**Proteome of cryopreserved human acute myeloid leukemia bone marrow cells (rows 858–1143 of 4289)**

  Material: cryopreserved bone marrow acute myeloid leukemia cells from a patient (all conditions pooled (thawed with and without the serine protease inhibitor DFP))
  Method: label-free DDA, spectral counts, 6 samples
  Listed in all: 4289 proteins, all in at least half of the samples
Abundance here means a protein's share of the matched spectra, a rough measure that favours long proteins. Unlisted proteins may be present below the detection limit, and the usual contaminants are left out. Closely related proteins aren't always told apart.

  ZC3H13 – Zinc finger CCCH domain-containing protein 13 | 0.03%
  NOL6 – Nucleolar protein 6 | 0.03%
  RPS19 – Small ribosomal subunit protein eS19 | 0.03%
  HIBADH – 3-hydroxyisobutyrate dehydrogenase, mitochondrial | 0.03%
  TFAM – Transcription factor A, mitochondrial | 0.03%
  EIF2S3 – Eukaryotic translation initiation factor 2 subunit 3 | 0.03%
  PPT1 – Palmitoyl-protein thioesterase 1 | 0.03%
  RPRD1B – Regulation of nuclear pre-mRNA domain-containing protein 1B | 0.03%
  DNAJA1 – DnaJ homolog subfamily A member 1 | 0.03%
  CSTF3 – Cleavage stimulation factor subunit 3 | 0.03%
  MVP – Major vault protein | 0.03%
  AHSA1 – Activator of 90 kDa heat shock protein ATPase homolog 1 | 0.03%
  SLC3A2 – Amino acid transporter heavy chain SLC3A2 | 0.03%
  RPS9 – Small ribosomal subunit protein uS4 | 0.03%
  ANXA5 – Annexin A5 | 0.03%
  PMPCB – Mitochondrial-processing peptidase subunit beta | 0.03%
  NUDT21 – Cleavage and polyadenylation specificity factor subunit 5 | 0.03%
  UQCRB – Cytochrome b-c1 complex subunit 7 | 0.03%
  RNPS1 – RNA-binding protein with serine-rich domain 1 | 0.03%
  IGKC – Immunoglobulin kappa constant | 0.03%, detected in 4 of 6
  TXNL1 – Thioredoxin-like protein 1 | 0.03%
  SNRPB2 – U2 small nuclear ribonucleoprotein B'' | 0.03%
  STRAP – Serine-threonine kinase receptor-associated protein | 0.03%
  EIF3M – Eukaryotic translation initiation factor 3 subunit M | 0.03%
  CYRIB – CYFIP-related Rac1 interactor B | 0.03%
  NDUFA9 – NADH dehydrogenase [ubiquinone] 1 alpha subcomplex subunit 9, mitochondrial | 0.03%
  PRPF31 – U4/U6 small nuclear ribonucleoprotein Prp31 | 0.03%
  NUP54 – Nucleoporin p54 | 0.03%
  STIM1 – Stromal interaction molecule 1 | 0.03%
  RAB11B – Ras-related protein Rab-11B | 0.03%
  BOP1 – Ribosome biogenesis protein BOP1 | 0.03%
  CBX5 – Chromobox protein homolog 5 | 0.03%
  PSMA2 – Proteasome subunit alpha type-2 | 0.029%
  HPRT1 – Hypoxanthine-guanine phosphoribosyltransferase | 0.029%
  PPM1F – Protein phosphatase 1F | 0.029%
  PFKP – ATP-dependent 6-phosphofructokinase, platelet type | 0.029%
  H1-2 – Histone H1.2 | 0.029%
  TRIM25 – E3 ubiquitin/ISG15 ligase TRIM25 | 0.029%
  RPL32 – Large ribosomal subunit protein eL32 | 0.029%
  SRPRA – Signal recognition particle receptor subunit alpha | 0.029%
  DAP3 – Small ribosomal subunit protein mS29 | 0.029%
  HEXA – Beta-hexosaminidase subunit alpha | 0.029%
  RAC2 – Ras-related C3 botulinum toxin substrate 2 | 0.029%
  RHOT2 – Mitochondrial Rho GTPase 2 | 0.029%
  RRP9 – U3 small nucleolar RNA-interacting protein 2 | 0.029%
  WDR33 – pre-mRNA 3' end processing protein WDR33 | 0.029%
  MYO1F – Unconventional myosin-If | 0.029%, detected in 4 of 6
  THOC1 – THO complex subunit 1 | 0.029%
  RPL8 – Large ribosomal subunit protein uL2 | 0.029%
  EMD – Emerin | 0.029%
  SUPV3L1 – ATP-dependent RNA helicase SUPV3L1, mitochondrial | 0.029%
  NCOA5 – Nuclear receptor coactivator 5 | 0.029%
  RAB2A – Ras-related protein Rab-2A | 0.029%
  ACADS – Short-chain specific acyl-CoA dehydrogenase, mitochondrial | 0.029%
  HMOX2 – Heme oxygenase 2 | 0.029%
  TIMM50 – Mitochondrial import inner membrane translocase subunit TIM50 | 0.029%
  GLG1 – Golgi apparatus protein 1 | 0.029%
  ALDH4A1 – Delta-1-pyrroline-5-carboxylate dehydrogenase, mitochondrial | 0.029%
  COLGALT1 – Procollagen galactosyltransferase 1 | 0.029%
  COPS4 – COP9 signalosome complex subunit 4 | 0.029%
  RBM10 – RNA-binding protein 10 | 0.029%
  IK – Protein Red | 0.029%
  SPCS2 – Signal peptidase complex subunit 2 | 0.029%
  KTN1 – Kinectin | 0.028%
  CHERP – Calcium homeostasis endoplasmic reticulum protein | 0.028%
  PBXIP1 – Pre-B-cell leukemia transcription factor-interacting protein 1 | 0.028%, detected in 5 of 6
  API5 – Apoptosis inhibitor 5 | 0.028%
  ATP5PF – ATP synthase peripheral stalk subunit F6, mitochondrial | 0.028%
  CTSA – Lysosomal protective protein | 0.028%
  ITPR1 – Inositol 1,4,5-trisphosphate-gated calcium channel ITPR1 | 0.028%
  LARP1 – La-related protein 1 | 0.028%
  SAMM50 – Sorting and assembly machinery component 50 homolog | 0.028%
  CPSF3 – Cleavage and polyadenylation specificity factor subunit 3 | 0.028%
  ARHGEF1 – Rho guanine nucleotide exchange factor 1 | 0.028%
  PRMT5 – Protein arginine N-methyltransferase 5 | 0.028%, detected in 5 of 6
  CEBPZ – CCAAT/enhancer-binding protein zeta | 0.028%
  ACSF3 – Malonate--CoA ligase ACSF3, mitochondrial | 0.028%
  SUB1 – Activated RNA polymerase II transcriptional coactivator p15 | 0.028%
  SAR1A – Small COPII coat GTPase SAR1A | 0.028%
  SCFD1 – Sec1 family domain-containing protein 1 | 0.028%
  WDR43 – WD repeat-containing protein 43 | 0.028%
  LAMTOR1 – Ragulator complex protein LAMTOR1 | 0.028%
  IQGAP2 – Ras GTPase-activating-like protein IQGAP2 | 0.028%
  ALDOC – Fructose-bisphosphate aldolase C | 0.028%
  RSL1D1 – Ribosomal L1 domain-containing protein 1 | 0.028%
  EXOSC10 – Exosome complex component 10 | 0.028%
  EDC4 – Enhancer of mRNA-decapping protein 4 | 0.028%
  DTYMK – Thymidylate kinase | 0.028%
  PSMB3 – Proteasome subunit beta type-3 | 0.028%
  CPSF1 – Cleavage and polyadenylation specificity factor subunit 1 | 0.028%
  FLOT2 – Flotillin-2 | 0.028%
  PYCR2 – Pyrroline-5-carboxylate reductase 2 | 0.028%
  RPL11 – Large ribosomal subunit protein uL5 | 0.028%
  METAP2 – Methionine aminopeptidase 2 | 0.028%
  CSTF2 – Cleavage stimulation factor subunit 2 | 0.028%
  UBQLN1 – Ubiquilin-1 | 0.028%
  ARPC3 – Actin-related protein 2/3 complex subunit 3 | 0.028%
  PELP1 – Proline-, glutamic acid- and leucine-rich protein 1 | 0.028%
  GTPBP4 – GTP-binding protein 4 | 0.028%
  IPO7 – Importin-7 | 0.028%
  RCN1 – Reticulocalbin-1 | 0.028%
  MSH2 – DNA mismatch repair protein Msh2 | 0.027%
  PCMT1 – Protein-L-isoaspartate(D-aspartate) O-methyltransferase | 0.027%
  NUDT5 – ADP-sugar pyrophosphatase | 0.027%
  ERLIN2 – Erlin-2 | 0.027%
  MESD – LRP chaperone MESD | 0.027%
  DPP3 – Dipeptidyl peptidase 3 | 0.027%
  BMS1 – Ribosome biogenesis protein BMS1 homolog | 0.027%
  OTUB1 – Ubiquitin thioesterase OTUB1 | 0.027%
  GRB2 – Growth factor receptor-bound protein 2 | 0.027%
  AK3 – GTP:AMP phosphotransferase AK3, mitochondrial | 0.027%
  ERMP1 – Endoplasmic reticulum metallopeptidase 1 | 0.027%
  STMN1 – Stathmin | 0.027%
  HLA-B – HLA class I histocompatibility antigen, B alpha chain | 0.027%, detected in 4 of 6
  ANP32B – Acidic leucine-rich nuclear phosphoprotein 32 family member B | 0.027%
  XAB2 – Pre-mRNA-splicing factor SYF1 | 0.027%
  CPSF2 – Cleavage and polyadenylation specificity factor subunit 2 | 0.027%
  PRDX2 – Peroxiredoxin-2 | 0.027%
  ALDH9A1 – 4-trimethylaminobutyraldehyde dehydrogenase | 0.027%
  FABP5 – Fatty acid-binding protein 5 | 0.027%
  RPL21 – Large ribosomal subunit protein eL21 | 0.027%
  RBM17 – Splicing factor 45 | 0.027%
  CNPY3 – Protein canopy homolog 3 | 0.027%
  LRRFIP1 – Leucine-rich repeat flightless-interacting protein 1 | 0.027%
  PPP2CA – Serine/threonine-protein phosphatase 2A catalytic subunit alpha isoform | 0.027%
  ZNF326 – DBIRD complex subunit ZNF326 | 0.027%
  RPLP1 – Large ribosomal subunit protein P1 | 0.027%
  RPS28 – Small ribosomal subunit protein eS28 | 0.027%
  PPM1G – Protein phosphatase 1G | 0.027%
  CMAS – N-acylneuraminate cytidylyltransferase | 0.027%
  NUP62 – Nuclear pore glycoprotein p62 | 0.027%
  SFXN3 – Sideroflexin-3 | 0.027%
  ADSS2 – Adenylosuccinate synthetase isozyme 2 | 0.027%
  DNAJC13 – DnaJ homolog subfamily C member 13 | 0.027%, detected in 5 of 6
  ACTR1A – Alpha-centractin | 0.027%
  DCTN1 – Dynactin subunit 1 | 0.027%
  DYNLL1 – Dynein light chain 1, cytoplasmic | 0.027%
  ARL6IP5 – PRA1 family protein 3 | 0.027%, detected in 5 of 6
  ACOT9 – Acyl-coenzyme A thioesterase 9, mitochondrial | 0.027%
  ALDH5A1 – Succinate-semialdehyde dehydrogenase, mitochondrial | 0.027%
  PSMC1 – 26S proteasome regulatory subunit 4 | 0.027%
  RPL27 – Large ribosomal subunit protein eL27 | 0.027%
  UTP14A – U3 small nucleolar RNA-associated protein 14 homolog A | 0.027%
  MAT2B – Methionine adenosyltransferase 2 subunit beta | 0.027%
  PSME3 – Proteasome activator complex subunit 3 | 0.027%
  DIABLO – Diablo IAP-binding mitochondrial protein | 0.027%
  BTF3 – Transcription factor BTF3 | 0.026%
  SEH1L – Nucleoporin SEH1 | 0.026%
  RBM22 – Pre-mRNA-splicing factor RBM22 | 0.026%
  ZC3H18 – Zinc finger CCCH domain-containing protein 18 | 0.026%
  STXBP2 – Syntaxin-binding protein 2 | 0.026%
  PRAM1 – PML-RARA-regulated adapter molecule 1 | 0.026%, detected in 4 of 6
  TMX1 – Thioredoxin-related transmembrane protein 1 | 0.026%
  COQ8A – Atypical kinase COQ8A, mitochondrial | 0.026%
  NHP2 – H/ACA ribonucleoprotein complex subunit 2 | 0.026%
  RAB10 – Ras-related protein Rab-10 | 0.026%
  HTATSF1 – 17S U2 SnRNP complex component HTATSF1 | 0.026%
  UBE2L3 – Ubiquitin-conjugating enzyme E2 L3 | 0.026%
  SRM – Spermidine synthase | 0.026%
  SDF2L1 – Stromal cell-derived factor 2-like protein 1 | 0.026%
  CRYZ – Quinone oxidoreductase | 0.026%
  NME2 – Nucleoside diphosphate kinase B | 0.026%
  RPS18 – Small ribosomal subunit protein uS13 | 0.026%
  XPO5 – Exportin-5 | 0.026%
  GNB2 – Guanine nucleotide-binding protein G(I)/G(S)/G(T) subunit beta-2 | 0.026%
  EIF3F – Eukaryotic translation initiation factor 3 subunit F | 0.026%
  FIP1L1 – Pre-mRNA 3'-end-processing factor FIP1 | 0.026%
  DNTTIP2 – Deoxynucleotidyltransferase terminal-interacting protein 2 | 0.026%
  NSFL1C – NSFL1 cofactor p47 | 0.026%
  ASH2L – Set1/Ash2 histone methyltransferase complex subunit ASH2 | 0.026%
  DNAJC8 – DnaJ homolog subfamily C member 8 | 0.026%
  ZC3HAV1 – Zinc finger CCCH-type antiviral protein 1 | 0.026%
  FEN1 – Flap endonuclease 1 | 0.026%
  MAP4 – Microtubule-associated protein 4 | 0.026%
  SRP68 – Signal recognition particle subunit SRP68 | 0.026%
  IRF2BP2 – Interferon regulatory factor 2-binding protein 2 | 0.026%
  SF3B4 – Splicing factor 3B subunit 4 | 0.026%
  HNRNPDL – Heterogeneous nuclear ribonucleoprotein D-like | 0.026%
  UBAP2L – Ubiquitin-associated protein 2-like | 0.026%
  NUP188 – Nucleoporin NUP188 | 0.026%
  COPE – Coatomer subunit epsilon | 0.026%
  PSMD13 – 26S proteasome non-ATPase regulatory subunit 13 | 0.026%
  HDAC2 – Histone deacetylase 2 | 0.026%
  PTGES3 – Prostaglandin E synthase 3 | 0.026%
  SEPTIN6 – Septin-6 | 0.026%
  CLTA – Clathrin light chain A | 0.026%
  HACD3 – Very-long-chain (3R)-3-hydroxyacyl-CoA dehydratase 3 | 0.026%
  RAB5C – Ras-related protein Rab-5C | 0.025%
  GGH – Gamma-glutamyl hydrolase | 0.025%
  AKR7A2 – Aflatoxin B1 aldehyde reductase member 2 | 0.025%
  TCOF1 – Treacle protein | 0.025%
  RAD23B – UV excision repair protein RAD23 homolog B | 0.025%
  CDC42 – Cell division control protein 42 homolog | 0.025%
  NCBP2 – Nuclear cap-binding protein subunit 2 | 0.025%
  LUC7L3 – Luc7-like protein 3 | 0.025%
  CTBP1 – C-terminal-binding protein 1 | 0.025%
  SUCLG2 – Succinate--CoA ligase [GDP-forming] subunit beta, mitochondrial | 0.025%, detected in 4 of 6
  USP15 – Ubiquitin carboxyl-terminal hydrolase 15 | 0.025%
  ERH – Enhancer of rudimentary homolog | 0.025%
  PAFAH1B1 – Platelet-activating factor acetylhydrolase IB subunit beta | 0.025%
  RECQL – ATP-dependent DNA helicase Q1 | 0.025%
  PLOD3 – Multifunctional procollagen lysine hydroxylase and glycosyltransferase LH3 | 0.025%
  UBE2I – SUMO-conjugating enzyme UBC9 | 0.025%
  LRRC47 – Leucine-rich repeat-containing protein 47 | 0.025%
  ISOC2 – Isochorismatase domain-containing protein 2 | 0.025%
  DAZAP1 – DAZ-associated protein 1 | 0.025%
  PUS1 – Pseudouridylate synthase 1 homolog | 0.025%
  ERGIC1 – Endoplasmic reticulum-Golgi intermediate compartment protein 1 | 0.025%
  SKP1 – S-phase kinase-associated protein 1 | 0.025%
  PABPN1 – Polyadenylate-binding protein 2 | 0.025%
  BCKDHA – 2-oxoisovalerate dehydrogenase subunit alpha, mitochondrial | 0.025%
  LACTB – Serine beta-lactamase-like protein LACTB, mitochondrial | 0.025%, detected in 5 of 6
  CORO1C – Coronin-1C | 0.025%
  UTP15 – U3 small nucleolar RNA-associated protein 15 homolog | 0.025%
  APEH – Acylamino-acid-releasing enzyme | 0.025%
  NAA15 – N-alpha-acetyltransferase 15, NatA auxiliary subunit | 0.025%, detected in 5 of 6
  SUCLA2 – Succinate--CoA ligase [ADP-forming] subunit beta, mitochondrial | 0.025%
  POLD1 – DNA polymerase delta catalytic subunit | 0.025%
  EIF4G2 – Eukaryotic translation initiation factor 4 gamma 2 | 0.025%
  CAPZA2 – F-actin-capping protein subunit alpha-2 | 0.025%
  VPS29 – Vacuolar protein sorting-associated protein 29 | 0.025%
  STT3B – Dolichyl-diphosphooligosaccharide--protein glycosyltransferase subunit STT3B | 0.025%
  HDHD5 – Haloacid dehalogenase-like hydrolase domain-containing 5 | 0.025%
  STOM – Stomatin | 0.025%
  NADK2 – NAD kinase 2, mitochondrial | 0.025%
  RPL26 – Large ribosomal subunit protein uL24 | 0.025%
  PREP – Prolyl endopeptidase | 0.025%, detected in 5 of 6
  NDUFV2 – NADH dehydrogenase [ubiquinone] flavoprotein 2, mitochondrial | 0.025%
  SNRPA – U1 small nuclear ribonucleoprotein A | 0.025%
  PTPN1 – Tyrosine-protein phosphatase non-receptor type 1 | 0.025%
  PDCD4 – Programmed cell death protein 4 | 0.024%
  NIT2 – Omega-amidase NIT2 | 0.024%
  HSPB1 – Heat shock protein beta-1 | 0.024%, detected in 4 of 6
  CSTB – Cystatin-B | 0.024%
  IDH3G – Isocitrate dehydrogenase [NAD] subunit gamma, mitochondrial | 0.024%
  FAH – Fumarylacetoacetase | 0.024%
  SH3BGRL3 – SH3 domain-binding glutamic acid-rich-like protein 3 | 0.024%
  TRMT10C – tRNA methyltransferase 10 homolog C | 0.024%
  BCAT2 – Branched-chain-amino-acid aminotransferase, mitochondrial | 0.024%
  EEF1B2 – Elongation factor 1-beta | 0.024%
  BRD4 – Bromodomain-containing protein 4 | 0.024%
  CYBB – NADPH oxidase 2 | 0.024%, detected in 4 of 6
  SUGT1 – Protein SGT1 homolog | 0.024%
  ZMYM3 – Zinc finger MYM-type protein 3 | 0.024%
  FLII – Protein flightless-1 homolog | 0.024%
  TXNRD1 – Thioredoxin reductase 1, cytoplasmic | 0.024%
  COX5B – Cytochrome c oxidase subunit 5B, mitochondrial | 0.024%
  PRPS1 – Ribose-phosphate pyrophosphokinase 1 | 0.024%
  SCP2 – Sterol carrier protein 2 | 0.024%
  LAS1L – Ribosomal biogenesis protein LAS1L | 0.024%
  WDR82 – WD repeat-containing protein 82 | 0.024%
  ASPH – Aspartyl/asparaginyl beta-hydroxylase | 0.024%
  LIG3 – DNA ligase 3 | 0.024%
  NUP85 – Nuclear pore complex protein Nup85 | 0.024%
  PPIG – Peptidyl-prolyl cis-trans isomerase G | 0.024%
  TERF2IP – Telomeric repeat-binding factor 2-interacting protein 1 | 0.024%
  ADGRE5 – Adhesion G protein-coupled receptor E5 | 0.024%
  FTSJ3 – pre-rRNA 2'-O-ribose RNA methyltransferase FTSJ3 | 0.024%
  SARS2 – Serine--tRNA ligase, mitochondrial | 0.024%
  RAB6A – Ras-related protein Rab-6A | 0.024%
  CDK11B – Cyclin-dependent kinase 11B | 0.024%
  DNAJC11 – DnaJ homolog subfamily C member 11 | 0.024%
  S100A4 – Protein S100-A4 | 0.024%, detected in 4 of 6
  IGHG1 – Immunoglobulin heavy constant gamma 1 | 0.024%, detected in 5 of 6
  PGLS – 6-phosphogluconolactonase | 0.024%
  SSR4 – Translocon-associated protein subunit delta | 0.024%
  COX7C – Cytochrome c oxidase subunit 7C, mitochondrial | 0.024%
  G3BP2 – Ras GTPase-activating protein-binding protein 2 | 0.024%
  TPT1 – Translationally-controlled tumor protein | 0.024%
  GCA – Grancalcin | 0.024%, detected in 4 of 6
  RPL13 – Large ribosomal subunit protein eL13 | 0.024%
  FKBP1A – Peptidyl-prolyl cis-trans isomerase FKBP1A | 0.024%
  SEC23B – Protein transport protein Sec23B | 0.024%
  THOC6 – THO complex subunit 6 | 0.024%
  DOCK8 – Dedicator of cytokinesis protein 8 | 0.024%
  RRM1 – Ribonucleoside-diphosphate reductase large subunit | 0.024%, detected in 5 of 6
  CDC73 – Parafibromin | 0.023%
  RPL18 – Large ribosomal subunit protein eL18 | 0.023%
  CIRBP – Cold-inducible RNA-binding protein | 0.023%
  PSMB7 – Proteasome subunit beta type-7 | 0.023%
  SARNP – SAP domain-containing ribonucleoprotein | 0.023%
  FAM98B – Protein FAM98B | 0.023%
  TBL1XR1 – F-box-like/WD repeat-containing protein TBL1XR1 | 0.023%
  NCLN – BOS complex subunit NCLN | 0.023%
  YTHDC1 – YTH domain-containing protein 1 | 0.023%
  KPNA2 – Importin subunit alpha-1 | 0.023%